Title: Proteins in urine from Borrelia-infected mice

Urine was collected from laboratory mice infected with Borrelia, the tick-borne spirochaete genus that causes Lyme disease, and its proteins were identified by mass spectrometry. The study aimed to find bacterial proteins shed into urine, which could serve as markers of infection.

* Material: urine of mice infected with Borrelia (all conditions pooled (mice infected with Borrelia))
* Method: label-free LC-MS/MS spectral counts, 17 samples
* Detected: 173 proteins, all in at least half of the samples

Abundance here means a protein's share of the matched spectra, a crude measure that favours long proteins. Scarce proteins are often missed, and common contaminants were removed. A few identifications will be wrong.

1. Major urinary protein 2 (Mup2) [P11589] | 230000 ppm
2. Complement factor D (Cfd) [P03953] | 80000 ppm
3. Major urinary protein 3 (Mup3) [P04939] | 75000 ppm
4. Uromodulin (Umod) [Q91X17] | 62000 ppm
5. Albumin (Alb) [P07724] | 31000 ppm
6. Pro-epidermal growth factor (Egf) [P01132] | 31000 ppm
7. Kallikrein-1 (Klk1) [P15947] | 24000 ppm
8. Glycosylation-dependent cell adhesion molecule 1 (Glycam1) [Q02596] | 19000 ppm
9. Low-density lipoprotein receptor-related protein 2 (Lrp2) [A2ARV4] | 17000 ppm
10. Pancreatic alpha-amylase 2a5 (Amy2a5) [P00688] | 15000 ppm
11. Cadherin-1 (Cdh1) [P09803] | 13000 ppm
12. Collagen alpha-1(I) chain (Col1a1) [P11087] | 13000 ppm
13. Clusterin (Clu) [Q06890] | 12000 ppm
14. Prostaglandin-H2 D-isomerase (Ptgds) [O09114] | 11000 ppm
15. Deoxyribonuclease-1 (Dnase1) [P49183] | 10000 ppm
16. Fibronectin (Fn1) [P11276] | 8100 ppm
17. Ganglioside GM2 activator (Gm2a) [Q60648] | 7900 ppm
18. Annexin A1 (Anxa1) [P10107] | 7800 ppm, seen in 13 of 17
19. Dentin matrix acidic phosphoprotein 1 (Dmp1) [O55188] | 7700 ppm
20. Protein AMBP (Ambp) [Q07456] | 7000 ppm
21. Na(+)/H(+) exchange regulatory cofactor NHE-RF3 (Pdzk1) [Q9JIL4] | 6900 ppm, seen in 16 of 17
22. Lactotransferrin (Ltf) [P08071] | 6700 ppm, seen in 9 of 17
23. Serotransferrin (Tf) [Q921I1] | 6500 ppm
24. Urokinase-type plasminogen activator (Plau) [P06869] | 6400 ppm
25. Procollagen C-endopeptidase enhancer 1 (Pcolce) [Q61398] | 6000 ppm
26. Collagen alpha-2(I) chain (Col1a2) [Q01149] | 5500 ppm
27. Napsin-A (Napsa) [O09043] | 4900 ppm
28. Immunoglobulin kappa constant (Igkc) [P01837] | 4900 ppm
29. Major urinary protein 18 (Mup18/Mup6) [A2BIM8] | 4800 ppm
30. Nidogen-1 (Nid1) [P10493] | 4700 ppm, seen in 16 of 17
31. Non-selective voltage-gated ion channel VDAC1 (Vdac1) [Q60932] | 4500 ppm
32. Osteopontin (Spp1) [P10923] | 4500 ppm
33. Carbonic anhydrase 1 (Ca1) [P13634] | 4500 ppm
34. Major urinary protein 5 (Mup5) [P11591] | 4500 ppm
35. Desmocollin-2 (Dsc2) [P55292] | 4400 ppm
36. Alpha-enolase (Eno1) [P17182] | 4000 ppm, seen in 15 of 17
37. Polymeric immunoglobulin receptor (Pigr) [O70570] | 3800 ppm
38. Gelsolin (Gsn) [P13020] | 3800 ppm, seen in 16 of 17
39. Glutathione S-transferase omega-1 (Gsto1) [O09131] | 3700 ppm, seen in 9 of 17
40. Aminopeptidase N (Anpep) [P97449] | 3700 ppm
41. Lymphocyte antigen 6D (Ly6d) [P35459] | 3400 ppm
42. Hemopexin (Hpx) [Q91X72] | 3400 ppm, seen in 16 of 17
43. Collagen alpha-1(XII) chain (Col12a1) [Q60847] | 3400 ppm
44. Cubilin (Cubn) [Q9JLB4] | 3300 ppm
45. Cadherin-11 (Cdh11) [P55288] | 3300 ppm
46. Annexin A2 (Anxa2) [P07356] | 3300 ppm, seen in 9 of 17
47. Insulin-like growth factor-binding protein 7 (Igfbp7) [Q61581] | 3200 ppm
48. Vascular cell adhesion protein 1 (Vcam1) [P29533] | 3100 ppm
49. Alpha-1-antitrypsin 1-4 (Serpina1d) [Q00897] | 3000 ppm
50. Angiotensin-converting enzyme (Ace) [P09470] | 2900 ppm, seen in 16 of 17
51. Lysosomal alpha-glucosidase (Gaa) [P70699] | 2800 ppm, seen in 16 of 17
52. 14-3-3 protein zeta/delta (Ywhaz) [P63101] | 2700 ppm, seen in 16 of 17
53. Cadherin-13 (Cdh13) [Q9WTR5] | 2700 ppm
54. Kininogen-1 (Kng1) [O08677] | 2700 ppm
55. Glutathione hydrolase 1 proenzyme (Ggt1) [Q60928] | 2700 ppm
56. Sodium/potassium-transporting ATPase subunit alpha-1 (Atp1a1) [Q8VDN2] | 2600 ppm, seen in 15 of 17
57. Hepcidin-2 (Hamp2) [Q80T19] | 2600 ppm
58. Lysozyme C-2 (Lyz2) [P08905] | 2600 ppm
59. Ezrin (Ezr) [P26040] | 2600 ppm, seen in 14 of 17
60. Glyceraldehyde-3-phosphate dehydrogenase (Gapdh) [P16858] | 2500 ppm, seen in 16 of 17
61. Carboxylesterase 1C (Ces1c) [P23953] | 2400 ppm
62. Extracellular superoxide dismutase [Cu-Zn] (Sod3) [O09164] | 2400 ppm
63. Na(+)/H(+) exchange regulatory cofactor NHE-RF1 (Nherf1) [P70441] | 2200 ppm
64. Peroxiredoxin-5, mitochondrial (Prdx5) [P99029] | 2100 ppm, seen in 16 of 17
65. Dipeptidyl peptidase 2 (Dpp7) [Q9ET22] | 2100 ppm
66. Copper transport protein ATOX1 (Atox1) [O08997] | 2100 ppm, seen in 16 of 17
67. ATP synthase F(1) complex subunit alpha, mitochondrial (Atp5f1a) [Q03265] | 2000 ppm, seen in 16 of 17
68. Nucleobindin-1 (Nucb1) [Q02819] | 2000 ppm
69. Major urinary protein 1 (Mup1) [P11588] | 2000 ppm, seen in 11 of 17
70. Resistin-like alpha (Retnla) [Q9EP95] | 1900 ppm
71. Intercellular adhesion molecule 1 (Icam1) [P13597] | 1900 ppm, seen in 16 of 17
72. Neprilysin (Mme) [Q61391] | 1900 ppm, seen in 15 of 17
73. Elongation factor 1-alpha 1 (Eef1a1/Eef1a2) [P10126] | 1800 ppm, seen in 16 of 17
74. Sulfhydryl oxidase 1 (Qsox1) [Q8BND5] | 1800 ppm
75. Plasminogen (Plg) [P20918] | 1800 ppm, seen in 15 of 17
76. Major urinary protein 20 (Mup20) [Q5FW60] | 1800 ppm, seen in 15 of 17
77. L-lactate dehydrogenase B chain (Ldhb) [P16125] | 1700 ppm
78. Arginase-1 (Arg1) [Q61176] | 1600 ppm, seen in 9 of 17
79. Basement membrane-specific heparan sulfate proteoglycan core protein (Hspg2) [Q05793] | 1600 ppm, seen in 15 of 17
80. Beta-galactosidase (Glb1) [P23780] | 1600 ppm, seen in 15 of 17
81. Alpha-1-acid glycoprotein 2 (Orm2/Orm1) [P07361] | 1600 ppm, seen in 12 of 17
82. Myosin light chain kinase, smooth muscle (Mylk) [Q6PDN3] | 1600 ppm
83. Fructose-bisphosphate aldolase B (Aldob) [Q91Y97] | 1600 ppm, seen in 16 of 17
84. Fructose-bisphosphate aldolase A (Aldoa) [P05064] | 1500 ppm, seen in 9 of 17
85. EGF-containing fibulin-like extracellular matrix protein 1 (Efemp1) [Q8BPB5] | 1500 ppm, seen in 16 of 17
86. Alpha-amylase 1 (Amy1) [P00687] | 1500 ppm, seen in 15 of 17
87. 6-phosphogluconolactonase (Pgls) [Q9CQ60] | 1500 ppm, seen in 16 of 17
88. Sodium/potassium-transporting ATPase subunit gamma (Fxyd2) [Q04646] | 1500 ppm
89. Galectin-3-binding protein (Lgals3bp) [Q07797] | 1400 ppm, seen in 16 of 17
90. ATP-binding cassette sub-family A member 13 (Abca13) [Q5SSE9] | 1400 ppm, seen in 15 of 17
91. Stefin-1 (Stfa1) [P35175] | 1400 ppm, seen in 10 of 17
92. L-lactate dehydrogenase A chain (Ldha) [P06151] | 1400 ppm, seen in 13 of 17
93. Nidogen-2 (Nid2) [O88322] | 1300 ppm, seen in 15 of 17
94. Alpha-1-antitrypsin 1-2 (Serpina1b) [P22599] | 1300 ppm, seen in 11 of 17
95. Triosephosphate isomerase (Tpi1) [P17751] | 1300 ppm, seen in 14 of 17
96. Protein S100-A6 (S100a6) [P14069] | 1300 ppm, seen in 14 of 17
97. Thioredoxin (Txn) [P10639] | 1300 ppm
98. Neuroplastin (Nptn) [P97300] | 1200 ppm, seen in 13 of 17
99. Lysosomal protective protein (Ctsa) [P16675] | 1200 ppm, seen in 12 of 17
100. Serine protease inhibitor Kazal-type 1 (Spink1) [P09036] | 1200 ppm, seen in 13 of 17
101. Kidney androgen-regulated protein (Kap) [P61110] | 1200 ppm, seen in 16 of 17
102. Afamin (Afm) [O89020] | 1200 ppm, seen in 12 of 17
103. Cadherin-16 (Cdh16) [O88338] | 1200 ppm
104. Complement factor B (Cfb) [P04186] | 1200 ppm, seen in 14 of 17
105. Annexin A5 (Anxa5) [P48036] | 1100 ppm, seen in 13 of 17
106. Migration and invasion enhancer 1 (Mien1) [Q9CQ86] | 1100 ppm, seen in 16 of 17
107. Cathelicidin antimicrobial peptide (Camp) [P51437] | 1100 ppm, seen in 13 of 17
108. Interferon alpha/beta receptor 2 (Ifnar2) [O35664] | 1100 ppm, seen in 12 of 17
109. Acyl-CoA-binding protein (Dbi) [P31786] | 1100 ppm, seen in 16 of 17
110. Cathepsin E (Ctse) [P70269] | 1100 ppm
111. Malate dehydrogenase, cytoplasmic (Mdh1) [P14152] | 1000 ppm, seen in 16 of 17
112. Complement C3 (C3) [P01027] | 1000 ppm, seen in 10 of 17
113. Beta-hexosaminidase subunit beta (Hexb) [P20060] | 940 ppm, seen in 14 of 17
114. Lymphocyte antigen 86 (Ly86) [O88188] | 920 ppm, seen in 14 of 17
115. Collagen alpha-1(II) chain (Col2a1) [P28481] | 910 ppm, seen in 13 of 17
116. Cathepsin Z (Ctsz) [Q9WUU7] | 890 ppm, seen in 14 of 17
117. Leukocyte surface antigen CD47 (Cd47) [Q61735] | 870 ppm, seen in 12 of 17
118. Aldo-keto reductase family 1 member A1 (Akr1a1) [Q9JII6] | 860 ppm, seen in 15 of 17
119. Peroxiredoxin-1 (Prdx1) [P35700] | 850 ppm, seen in 14 of 17
120. Meprin A subunit beta (Mep1b) [Q61847] | 840 ppm, seen in 16 of 17
121. Cystatin-C (Cst3) [P21460] | 820 ppm, seen in 13 of 17
122. Dihydrolipoyllysine-residue succinyltransferase component of 2-oxoglutarate dehydrogenase complex, mitochondrial (Dlst) [Q9D2G2] | 820 ppm, seen in 14 of 17
123. H-2 class I histocompatibility antigen, Q10 alpha chain (H2-Q10) [P01898] | 810 ppm, seen in 12 of 17
124. Moesin (Msn) [P26041] | 790 ppm, seen in 12 of 17
125. Annexin A4 (Anxa4) [P97429] | 730 ppm, seen in 11 of 17
126. Cathepsin B (Ctsb) [P10605] | 710 ppm, seen in 13 of 17
127. Prothrombin (F2) [P19221] | 710 ppm, seen in 12 of 17
128. Neutrophil gelatinase-associated lipocalin (Lcn2) [P11672] | 690 ppm, seen in 11 of 17
129. Beta-2-glycoprotein 1 (Apoh) [Q01339] | 690 ppm, seen in 13 of 17
130. Interleukin-18-binding protein (Il18bp) [Q9Z0M9] | 680 ppm, seen in 15 of 17
131. Phosphoglycerate mutase 1 (Pgam1) [Q9DBJ1] | 680 ppm, seen in 11 of 17
132. Isocitrate dehydrogenase [NADP] cytoplasmic (Idh1) [O88844] | 660 ppm, seen in 11 of 17
133. Transthyretin (Ttr) [P07309] | 640 ppm, seen in 12 of 17
134. Phosphoglycerate kinase 1 (Pgk1) [P09411] | 640 ppm, seen in 10 of 17
135. Procathepsin L (Ctsl) [P06797] | 580 ppm, seen in 13 of 17
136. SH3 domain-binding glutamic acid-rich-like protein 3 (Sh3bgrl3) [Q91VW3] | 570 ppm, seen in 9 of 17
137. Syndecan-4 (Sdc4) [O35988] | 560 ppm, seen in 13 of 17
138. Guanylate cyclase activator 2B (Guca2b) [O09051] | 530 ppm, seen in 10 of 17
139. Collectrin (Cltrn) [Q9ESG4] | 510 ppm, seen in 11 of 17
140. Malate dehydrogenase, mitochondrial (Mdh2) [P08249] | 500 ppm, seen in 9 of 17
141. CD48 antigen (Cd48) [P18181] | 480 ppm, seen in 10 of 17
142. Sodium/potassium-transporting ATPase subunit beta-1 (Atp1b1) [P14094] | 480 ppm, seen in 11 of 17
143. Acid ceramidase (Asah1) [Q9WV54] | 470 ppm, seen in 12 of 17
144. Collagen alpha-2(IV) chain (Col4a2) [P08122] | 460 ppm, seen in 11 of 17
145. Alpha-2-HS-glycoprotein (Ahsg) [P29699] | 440 ppm, seen in 9 of 17
146. Di-N-acetylchitobiase (Ctbs) [Q8R242] | 440 ppm, seen in 10 of 17
147. Carbonic anhydrase 15 (Ca15) [Q99N23] | 430 ppm, seen in 11 of 17
148. Ceruloplasmin (Cp) [Q61147] | 410 ppm, seen in 9 of 17
149. Lymphocyte antigen 6C1 (Ly6c1/Ly6c2) [P0CW02] | 410 ppm, seen in 9 of 17
150. 14 kDa phosphohistidine phosphatase (Phpt1) [Q9DAK9] | 410 ppm, seen in 10 of 17
151. Serine protease inhibitor A3K (Serpina3k) [P07759] | 400 ppm, seen in 9 of 17
152. Villin-1 (Vil1) [Q62468] | 390 ppm, seen in 11 of 17
153. Phosphatidylethanolamine-binding protein 1 (Pebp1) [P70296] | 370 ppm, seen in 10 of 17
154. Solute carrier family 23 member 1 (Slc23a1) [Q9Z2J0] | 370 ppm, seen in 12 of 17
155. Trans-Golgi network integral membrane protein 1 (Tgoln1/Tgoln2) [Q62313] | 370 ppm, seen in 10 of 17
156. Autotaxin (Enpp2) [Q9R1E6] | 360 ppm, seen in 9 of 17
157. Solute carrier family 25 member 3 (Slc25a3) [Q8VEM8] | 350 ppm, seen in 10 of 17
158. Aquaporin-1 (Aqp1) [Q02013] | 350 ppm, seen in 11 of 17
159. FXYD domain-containing ion transport regulator 5 (Fxyd5) [P97808] | 330 ppm, seen in 10 of 17
160. Butyrophilin-like protein 10 (Btnl10) [Q9JK39] | 330 ppm, seen in 9 of 17
161. Prothymosin alpha (Ptma) [P26350] | 320 ppm, seen in 9 of 17
162. Growth arrest-specific protein 6 (Gas6) [Q61592] | 300 ppm, seen in 11 of 17
163. Collagen alpha-1(III) chain (Col3a1) [P08121] | 300 ppm, seen in 10 of 17
164. Annexin A11 (Anxa11) [P97384] | 300 ppm, seen in 9 of 17
165. Peptidyl-prolyl cis-trans isomerase A (Ppia) [P17742] | 290 ppm, seen in 9 of 17
166. Odorant-binding protein 1a (Obp1a) [Q9D3H2] | 280 ppm, seen in 9 of 17
167. Alkaline phosphatase, tissue-nonspecific isozyme (Alpl) [P09242] | 280 ppm, seen in 10 of 17
168. V-set and transmembrane domain-containing protein 2A (Vstm2a) [Q8R0A6] | 270 ppm, seen in 9 of 17
169. Cadherin-15 (Cdh15) [P33146] | 250 ppm, seen in 9 of 17
170. Peptidase inhibitor 16 (Pi16) [Q9ET66] | 230 ppm, seen in 9 of 17
171. N-acyl-aromatic-L-amino acid amidohydrolase (carboxylate-forming) (Acy3) [Q91XE4] | 230 ppm, seen in 10 of 17
172. Apolipoprotein A-I (Apoa1) [Q00623] | 200 ppm, seen in 9 of 17
173. Protein HEG homolog 1 (Heg1) [E9Q7X6] | 200 ppm, seen in 9 of 17

Major urinary protein 2, one of the pheromone-carrying lipocalins secreted by the mouse liver, leads the list, followed by complement factor D, major urinary protein 3 and the kidney-derived uromodulin. Kidney tubule proteins such as megalin (Lrp2), cubilin, Egf and kallikrein-1 are also prominent. All identified proteins are mouse proteins, none from Borrelia, and with no uninfected group for comparison nothing here can be credited to infection. Values are each protein's share of total spectral counts, not absolute amounts.